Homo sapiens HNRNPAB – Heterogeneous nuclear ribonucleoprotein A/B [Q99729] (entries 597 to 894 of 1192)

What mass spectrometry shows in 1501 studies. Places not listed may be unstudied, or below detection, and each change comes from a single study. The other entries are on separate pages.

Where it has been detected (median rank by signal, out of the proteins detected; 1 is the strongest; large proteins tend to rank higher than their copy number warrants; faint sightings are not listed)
- medial ganglionic eminence [rank 340 of 760 (1 study)]
- primary hepatocytes [rank 890 of 5400 (2 studies, 780 to 1000)]
- pancreatic neuroendocrine neoplasm [rank 1000 of 7000 (1 study)]
- UPMM3 cells [rank 700 of 3200 (1 study)]
- iPSC-derived midbrain progenitor cells [rank 1000 of 6700 (1 study)]
- duodenum [rank 450 of 1300 (2 studies, 120 to 780)]
- acute myeloid leukemia cells [rank 810 of 4300 (1 study)]
- synovial fibroblasts [rank 790 of 4100 (2 studies, 380 to 1200)]
- endothelial colony forming cells [rank 1100 of 8300 (1 study)]
- bronchial epithelial cells (Homo sapiens with Severe acute respiratory syndrome-related coronavirus) [rank 920 of 5400 (1 study)]
- HFFF-TERT fibroblasts (Homo sapiens with Vaccinia virus) [rank 1000 of 6900 (2 studies, 960 to 1100)]
- meningioma [rank 580 of 2100 (1 study)]
- colon [rank 750 of 3500 (10 studies, middle half 520 to 1000)]
- peripheral blood mononuclear cells [rank 970 of 5900 (5 studies, 380 to 1400)]
- mesenchymal stem cells [rank 880 of 4800 (4 studies, 720 to 1100)]
- ARPE-19 cells [rank 1000 of 6600 (2 studies, 700 to 1400)]
- bronchial epithelial cells (Homo sapiens with Severe acute respiratory syndrome coronavirus 2) [rank 940 of 5400 (1 study)]
- bladder cancer cell lines [rank 900 of 4900 (1 study)]
- gastric tumor tissue immune cells [rank 520 of 1600 (1 study)]
- Burkitt lymphoma tumor [rank 900 of 4900 (1 study)]
- fibroblasts [rank 980 of 5700 (6 studies, 170 to 1300)]
- urinary bladder [rank 720 of 3100 (2 studies, 520 to 920)]
- pancreatic ductal adenocarcinoma cells [rank 490 of 1400 (1 study)]
- THP-1 cells (Homo sapiens with Mycobacterium marinum) [rank 720 of 3100 (1 study)]
- testicular peritubular cells [rank 660 of 2600 (2 studies, 650 to 660)]
- myotubes [rank 660 of 2500 (3 studies, 660 to 880)]
- dermal fibroblasts [rank 960 of 5300 (10 studies, middle half 670 to 1100)]
- monocyte-derived macrophages [rank 860 of 4300 (9 studies, middle half 820 to 1000)]
- Ewing sarcoma xenograft tumors (Homo sapiens with Mus musculus) [rank 980 of 5600 (1 study)]
- neutrophils [rank 750 of 3200 (3 studies, 620 to 1400)]
- pancreatic islets [rank 900 of 4700 (3 studies, 560 to 1400)]
- skin [rank 740 of 3200 (12 studies, middle half 510 to 950)]
- intestinal organoid monolayers (Homo sapiens with microbial community) [rank 1100 of 6300 (1 study)]
- SW1710 cells [rank 670 of 2500 (1 study)]
- LN-229 cells [rank 590 of 2000 (2 studies, 540 to 640)]
- Patu-T cells [rank 700 of 2800 (1 study)]
- jejunal enterocytes [rank 1000 of 6200 (1 study)]
- bile duct [rank 910 of 4600 (1 study)]
- UMRC-2 cells [rank 660 of 2400 (1 study)]
- KGN cells [rank 860 of 4100 (3 studies, 210 to 940)]
- HepAD38 cells [rank 890 of 4400 (1 study)]
- chronic lymphocytic leukemia cells [rank 830 of 3800 (3 studies, 600 to 1300)]
- KURAMOCHI cells [rank 960 of 5100 (1 study)]
- bone marrow mesenchymal stromal cells [rank 940 of 4800 (2 studies, 750 to 1100)]
- tumor interstitial fluid [rank 640 of 2200 (1 study)]
- blood neutrophils [rank 860 of 4000 (6 studies, 320 to 1200)]
- esophagus [rank 800 of 3400 (5 studies, 430 to 1400)]
- placenta [rank 540 of 1600 (3 studies, 200 to 630)]
- striatum [rank 400 of 840 (1 study)]
- PEER cells [rank 800 of 3400 (1 study)]
- skin fibroblasts [rank 920 of 4400 (7 studies, 500 to 1700)]
- jejunal enteroids [rank 1100 of 6700 (1 study)]
- skin mast cells [rank 750 of 2900 (1 study)]
- MKN cells [rank 650 of 2200 (1 study)]
- 3D intestinal model (Homo sapiens with Entamoeba histolytica) [rank 490 of 1200 (1 study)]
- pancreatic tumor [rank 1000 of 5100 (4 studies, 520 to 1600)]
- subcutaneous adipose tissue [rank 980 of 4800 (2 studies, 410 to 1500)]
- H226 cells [rank 800 of 3100 (1 study)]
- vertebra bone marrow [rank 1100 of 5400 (1 study)]
- pancreatic β-like cell spheroids [rank 700 of 2400 (1 study)]
- lung tumor [rank 990 of 4700 (5 studies, 560 to 2200)]
- iPSC-derived macrophages [rank 970 of 4500 (4 studies, 680 to 2000)]
- HEK293A cells [rank 960 of 4400 (1 study)]
- lung [rank 840 of 3400 (9 studies, middle half 580 to 1400)]
- foreskin fibroblasts [rank 800 of 3000 (3 studies, 270 to 1100)]
- osteosarcoma cells [rank 1200 of 7100 (1 study)]
- prostate [rank 740 of 2500 (3 studies, 210 to 1300)]
- adipose tissue mast cells [rank 800 of 3000 (1 study)]
- HCCLM3 cells [rank 1100 of 5800 (1 study)]
- CCRF-CEM cells [rank 890 of 3600 (1 study)]
- MRC-5 cells [rank 880 of 3500 (3 studies, 600 to 990)]
- A673 cells [rank 1100 of 5900 (2 studies, 990 to 1300)]
- bronchial epithelial cells [rank 900 of 3700 (3 studies, 890 to 980)]
- bronchoalveolar lavage fluid [rank 640 of 1800 (3 studies, 560 to 1100)]
- TT cells [rank 1400 of 8100 (1 study)]
- SCC13 cells [rank 990 of 4400 (1 study)]
- melanoma [rank 1300 of 7300 (3 studies, 560 to 1500)]
- ovarian clear cell carcinoma cells [rank 1200 of 6100 (1 study)]
- IGROV1 cells [rank 1100 of 5200 (1 study)]
- ReN-derived astrocytes [rank 730 of 2300 (1 study)]
- valve interstitial cells [rank 1300 of 7600 (1 study)]
- intestinal epithelial cell monolayers [rank 1100 of 5500 (1 study)]
- HCA2 fibroblasts [rank 680 of 2000 (1 study)]
- neuroepithelial stem cells [rank 880 of 3200 (1 study)]
- bone marrow mesenchymal stem cells [rank 1200 of 5500 (2 studies, 700 to 1600)]
- skull [rank 1000 of 4200 (2 studies)]
- ovarian carcinoma [rank 1000 of 4400 (1 study)]
- MCF7-TR cells [rank 870 of 3100 (1 study)]
- iPSC-derived midbrain dopaminergic neurons [rank 1300 of 6800 (2 studies, 1000 to 1600)]
- umbilical cord blood [rank 740 of 2200 (1 study)]
- epidermis [rank 720 of 2100 (4 studies, 590 to 1500)]
- GSC456 glioblastoma stem cells [rank 1300 of 7000 (1 study)]
- internal thoracic artery endothelial cells [rank 870 of 3000 (1 study)]
- endothelial cells [rank 820 of 2700 (2 studies, 450 to 1200)]
- BJ fibroblasts [rank 800 of 2500 (1 study)]
- exocrine pancreas [rank 1200 of 5800 (2 studies, 800 to 1600)]
- melanoma tumor [rank 840 of 2700 (1 study)]
- prostate tumor orthograft (Homo sapiens with Mus musculus) [rank 870 of 3000 (1 study)]
- iPSC-derived cortical neurons [rank 1200 of 5500 (2 studies, 360 to 2000)]
- kidney tubular epithelial cells [rank 1600 of 9200 (1 study)]
- exocrine pancreas parenchyma [rank 810 of 2500 (1 study)]
- lymph node [rank 730 of 2000 (1 study)]
- thyroid gland [rank 1000 of 4100 (2 studies, 850 to 1200)]
- carotid artery [rank 760 of 2200 (1 study)]
- NUGC cells [rank 780 of 2200 (1 study)]
- medulla oblongata [rank 900 of 2900 (1 study)]
- bronchoalveolar lavage fluid (Homo sapiens with Severe acute respiratory syndrome coronavirus 2) [rank 450 of 720 (1 study)]
- bone marrow plasma cells [rank 1200 of 4900 (2 studies, 76 to 2300)]
- MEL202 R625G-DEG cells [rank 1500 of 7900 (1 study)]
- skeletal muscle [rank 890 of 2700 (9 studies, middle half 750 to 1300)]
- carotid atherosclerotic plaque [rank 1100 of 4400 (1 study)]
- follicular fluid [rank 530 of 980 (1 study)]
- mural thrombus [rank 720 of 1700 (1 study)]
- liver [rank 1200 of 4700 (21 studies, middle half 830 to 1600)]
- gastric tumor tissue [rank 660 of 1500 (1 study)]
- HFFF2 cells [rank 1400 of 6700 (1 study)]
- skull bone marrow [rank 1100 of 4300 (1 study)]
- NCI-H838 cells [rank 970 of 3100 (1 study)]
- trophoblast stem cells [rank 1300 of 5200 (2 studies, 1100 to 1400)]
- kidney tubules [rank 1200 of 5000 (1 study)]
- iPSC-derived retinal pigment epithelium [rank 1500 of 7600 (1 study)]
- thoracic aorta [rank 1500 of 6800 (1 study)]
- pancreas [rank 1200 of 4500 (5 studies, 350 to 2300)]
- breast [rank 780 of 1900 (3 studies, 620 to 1100)]
- myoblasts [rank 920 of 2700 (2 studies, 800 to 1000)]
- monocyte-derived dendritic cells [rank 820 of 2100 (1 study)]
- testis [rank 1100 of 3900 (2 studies, 990 to 1200)]
- RD cells (Homo sapiens with Enterovirus A71) [rank 920 of 2600 (1 study)]
- distal colon [rank 720 of 1600 (1 study)]
- lymphoblastoid cells [rank 1100 of 3600 (2 studies, 790 to 1400)]
- mammary xenograft tumor (Homo sapiens with Mus musculus) [rank 1600 of 8100 (1 study)]
- fibroblastic foci [rank 660 of 1300 (1 study)]
- dentate gyrus [rank 1300 of 4900 (1 study)]
- proximal colon [rank 720 of 1600 (1 study)]
- iPSC-derived neural stem cells (Homo sapiens with Zika virus) [rank 710 of 1500 (1 study)]
- sonicate fluid [rank 960 of 2700 (1 study)]
- C3A cells [rank 1100 of 3400 (1 study)]
- granulosa cells [rank 1200 of 4000 (4 studies, 380 to 1800)]
- pleura [rank 1400 of 5500 (1 study)]
- THP-1 macrophages (Homo sapiens with Vaccinia virus) [rank 1600 of 7200 (1 study)]
- UPMM2 cells [rank 1000 of 3000 (1 study)]
- Tig120 fibroblasts [rank 1100 of 3500 (1 study)]
- AML blasts [rank 1400 of 5800 (2 studies, 210 to 2600)]
- surgical drain fluid [rank 770 of 1700 (1 study)]
- kidney [rank 1000 of 3000 (9 studies, middle half 970 to 1100)]
- amnion [rank 870 of 2100 (1 study)]
- brown adipocytes [rank 1100 of 3100 (1 study)]
- dorsal subventricular zone [rank 530 of 770 (1 study)]
- cartilage chondrocytes [rank 1100 of 3100 (1 study)]
- myoblasts (Homo sapiens with Zika virus) [rank 1100 of 3300 (1 study)]
- appendix [rank 880 of 2000 (1 study)]
- SNU-475 cells [rank 630 of 1000 (1 study)]
- endometrial stromal cells [rank 710 of 1300 (1 study)]
- high-grade glioma [rank 1200 of 3500 (2 studies, 440 to 1900)]
- lung alveoli [rank 820 of 1700 (1 study)]
- uterine fluid [rank 980 of 2400 (1 study)]
- SGBS preadipocytes [rank 1000 of 2600 (1 study)]
- Hs68 cells [rank 680 of 1200 (1 study)]
- giant cell tumor of bone cells [rank 1700 of 7000 (1 study)]
- WI-38 cells [rank 1000 of 2500 (1 study)]
- sputum [rank 920 of 2000 (1 study)]
- leukocytes [rank 610 of 880 (1 study)]
- myocardium [rank 1600 of 6000 (1 study)]
- liver spheroids [rank 1600 of 5900 (1 study)]
- meibomian gland carcinoma cells [rank 1300 of 3800 (1 study)]
- stem cell-derived cardiomyocyte aggregates [rank 1300 of 4000 (1 study)]
- hepatocytes [rank 1200 of 3500 (7 studies, 1100 to 2000)]
- ileum [rank 1200 of 3500 (1 study)]
- monocytes (Homo sapiens with Zika virus) [rank 1100 of 2800 (1 study)]
- meninges [rank 1200 of 2800 (2 studies, 1100 to 1200)]
- hippocampal graft (Homo sapiens with Mus musculus) [rank 1900 of 7600 (1 study)]
- gastric tumor stroma [rank 870 of 1500 (1 study)]
- hepatocyte spheroids [rank 1300 of 3200 (3 studies, 1100 to 1800)]
- frontal cortex [rank 1400 of 4100 (3 studies, 580 to 2100)]
- terminal ileum [rank 870 of 1500 (1 study)]
- kidney cortex [rank 1500 of 4600 (2 studies, 1500 to 1600)]
- heart [rank 1500 of 4200 (3 studies, 570 to 1800)]
- left ventricle [rank 1600 of 5000 (5 studies, 920 to 2700)]
- stratum corneum [rank 1400 of 3500 (1 study)]
- skin-derived mast cells [rank 1500 of 4100 (1 study)]
- glomeruli [rank 1500 of 3800 (2 studies, 880 to 2000)]
- NCI-H292 cells [rank 1100 of 2000 (1 study)]
- heart left ventricle [rank 1600 of 4300 (4 studies, 940 to 1800)]
- blood serum [rank 880 of 1300 (1 study)]
- femoral artery [rank 1500 of 3600 (1 study)]
- right atrium [rank 1800 of 5200 (2 studies, 1400 to 2200)]
- HepaRG cells [rank 1200 of 2200 (3 studies, 370 to 1200)]
- skeletal muscle fibers [rank 1200 of 2400 (3 studies, 950 to 1300)]
- macrophages [rank 1600 of 3900 (1 study)]
- low-grade serous ovarian cancer cells [rank 1500 of 3400 (1 study)]
- bone marrow stromal stem cells [rank 1500 of 3700 (1 study)]
- skeletal muscle myotubes [rank 1500 of 3400 (2 studies, 980 to 2000)]
- right atrial appendage [rank 1600 of 3900 (1 study)]
- cerebellar cortex [rank 980 of 1500 (1 study)]
- HFF cells infected with parasites (Toxoplasma gondii with Homo sapiens) [rank 1600 of 4000 (1 study)]
- white blood cells [rank 1200 of 2100 (2 studies, 380 to 2000)]
- adipocytes [rank 1600 of 3700 (2 studies, 1500 to 1600)]
- olfactory bulb [rank 1300 of 2700 (1 study)]
- prefrontal cortex [rank 2400 of 8500 (1 study)]
- visceral adipose tissue [rank 1300 of 2500 (1 study)]
- gingiva [rank 990 of 1400 (1 study)]
- anterior lens capsule [rank 1900 of 5500 (1 study)]
- cultured breast cell line [rank 2200 of 6900 (1 study)]
- trigeminal ganglion [rank 1300 of 2300 (1 study)]
- mesangial cells [rank 2200 of 6800 (1 study)]
- prostate tumor xenograft [rank 1000 of 1500 (1 study)]
- ocular surface [rank 1100 of 1600 (1 study)]
- glomerulus [rank 1200 of 1900 (3 studies, 920 to 1900)]
- pancreatic stroma [rank 1200 of 2000 (1 study)]
- nasal mucosa [rank 1400 of 2400 (2 studies, 580 to 2100)]
- kidney tubulointerstitium [rank 2300 of 6800 (1 study)]
- pancreatic tumor stroma [rank 1200 of 1900 (1 study)]
- substantia nigra [rank 2000 of 5200 (1 study)]
- soleus muscle [rank 1900 of 4700 (2 studies, 1400 to 2500)]
- thrombus [rank 1400 of 2300 (1 study)]
- premotor cortex [rank 1700 of 3700 (1 study)]
- type 2 skeletal muscle fibers [rank 1300 of 1900 (1 study)]
- cerebellum [rank 1800 of 3700 (5 studies, 310 to 2500)]
- AGS cells [rank 2100 of 5300 (3 studies, 710 to 2200)]
- muscle-tendon tissue [rank 1600 of 3000 (1 study)]
- left atrium [rank 2200 of 5300 (1 study)]
- motor cortex [rank 1600 of 3000 (1 study)]
- temporal cortex [rank 2200 of 5300 (1 study)]
- craniopharyngioma [rank 1800 of 3600 (1 study)]
- decidua [rank 1300 of 1900 (1 study)]
- 3D bone model [rank 1800 of 3300 (1 study)]
- dorsolateral prefrontal cortex [rank 1700 of 2800 (1 study)]
- osteoblasts [rank 2600 of 7100 (1 study)]
- cerebral cortex [rank 2300 of 5500 (4 studies, 340 to 2600)]
- left atrial appendage [rank 1500 of 2200 (1 study)]
- aortic valve [rank 2000 of 3800 (1 study)]
- olfactory mucosa [rank 1900 of 3300 (1 study)]
- differentiated neurons [rank 1900 of 3200 (1 study)]
- placenta barrier model [rank 2900 of 7000 (1 study)]
- paraganglioma [rank 2000 of 3500 (1 study)]
- temporal lobe [rank 2100 of 3800 (1 study)]
- colon submucosa/wall [rank 1900 of 3000 (1 study)]
- sensorimotor cortex [rank 2000 of 3200 (1 study)]
- middle temporal gyrus [rank 2100 of 3200 (1 study)]
- synovial membrane [rank 3100 of 7000 (1 study)]
- white matter [rank 2200 of 3600 (3 studies, 760 to 2300)]
- blastocyst [rank 2900 of 5800 (1 study)]
- Purkinje cells [rank 2200 of 3400 (1 study)]
- honeycomb cyst airway [rank 2300 of 3500 (1 study)]
- interventricular septum [rank 2900 of 5400 (1 study)]
- hippocampus [rank 2900 of 4800 (1 study)]
- temporal artery [rank 2800 of 4200 (1 study)]

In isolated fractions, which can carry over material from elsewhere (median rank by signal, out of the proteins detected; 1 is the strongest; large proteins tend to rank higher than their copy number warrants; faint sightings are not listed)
- HEK293F cells, nucleus [rank 31 of 5100 (1 study)]
- U2OS cells, chromatin [rank 38 of 3600 (2 studies, 15 to 62)]
- A549 cells, nucleus [rank 26 of 1500 (1 study)]
- HEK293 cells, nucleoplasm [rank 44 of 3700 (2 studies, 19 to 70)]
- Jurkat cells, nucleus [rank 41 of 1900 (1 study)]
- HEK293 cells, Sarkosyl-soluble fraction [rank 74 of 3300 (1 study)]
- naive pluripotent stem cells, chromatin [rank 99 of 5600 (1 study)]
- MDA-MB-231 cells, nucleus [rank 94 of 4600 (1 study)]
- fibroblasts, nucleus (Homo sapiens with Murine respirovirus) [rank 110 of 6600 (1 study)]
- fibroblasts, nucleus [rank 120 of 6600 (1 study)]
- KM12L4a cells, culture medium [rank 89 of 2700 (1 study)]
- RPE1 cells, DNA-protein cross-links [rank 84 of 2200 (1 study)]
- HEK293 cells, nucleus [rank 63 of 1200 (1 study)]
- pancreatic cancer cell lines, nucleus [rank 110 of 2800 (1 study)]
- HEK293F cells, sucrose cushion pellet [rank 94 of 2000 (1 study)]
- 1411H cells, culture medium [rank 70 of 990 (1 study)]
- REH cells, nucleus [rank 84 of 1400 (1 study)]
- U2OS cells, nucleus [rank 110 of 2300 (2 studies, 33 to 190)]
- BEAS-2B cells, nucleus [rank 140 of 3600 (1 study)]
- fetal cortex cerebroids, cellular CHAPS-soluble fraction [rank 130 of 2700 (1 study)]
- MIA PaCa-2 cells, membranes [rank 120 of 2300 (1 study)]
- neuroblastoma tumoroids, culture medium [rank 88 of 1200 (1 study)]
- KU812 cells, RNA-binding proteome [rank 96 of 1400 (1 study)]
- Man-13 embryonic stem cells, culture medium [rank 130 of 2300 (1 study)]
- glioblastoma cells, mitochondria-associated membranes [rank 240 of 7500 (1 study)]
- KBM-7 cells, chromatin [rank 160 of 3200 (1 study)]
- JEG-3 cells, extracellular vesicles (Homo sapiens with Zika virus) [rank 120 of 1600 (1 study)]
- HAP1 cells, nucleus [rank 140 of 2400 (1 study)]
- KG-1a cells, SMA-resistant membranes [rank 150 of 2700 (1 study)]
- pancreatic cancer cells, culture medium [rank 110 of 1300 (1 study)]
- breast cancer cell lines, culture medium [rank 120 of 1500 (1 study)]
- U2OS cells, microtubule-enriched residue [rank 180 of 2800 (1 study)]
- JEG-3 cells, extracellular vesicles [rank 140 of 1600 (1 study)]
- foreskin fibroblasts, nucleus [rank 240 of 4500 (1 study)]
- HEK293F cells, cytoplasm [rank 280 of 5700 (1 study)]
- pancreatic cancer stem cells, culture medium [rank 140 of 1400 (1 study)]
- 16HBE14o- cells, microvesicles [rank 230 of 3800 (1 study)]
- MEG-01 cells, secretome [rank 180 of 2300 (1 study)]
- HEK293T cells, microsomes [rank 310 of 6400 (1 study)]
- LoVo cells, culture medium [rank 180 of 2100 (1 study)]
- BLaER1 cells, chromatin [rank 270 of 4800 (1 study)]
- SU-DHL-5 cells, chromatin [rank 230 of 3400 (1 study)]
- HCT116 cells, culture medium [rank 190 of 2400 (2 studies, 130 to 260)]
- OE21 cells, culture medium [rank 140 of 1200 (1 study)]
- MIA PaCa-2 cells, culture medium [rank 210 of 2600 (2 studies)]
- kidney organoids, extracellular matrix [rank 250 of 3500 (1 study)]
- COLO 205 cells, culture medium [rank 200 of 2200 (1 study)]
- IMR-90 cells, soluble fraction [rank 370 of 7100 (1 study)]
- RPE1 cells, chromatin [rank 300 of 4600 (1 study)]
- SW480 cells, culture medium [rank 280 of 3700 (2 studies, 250 to 310)]
- HEK293F cells, microsomes [rank 280 of 3500 (1 study)]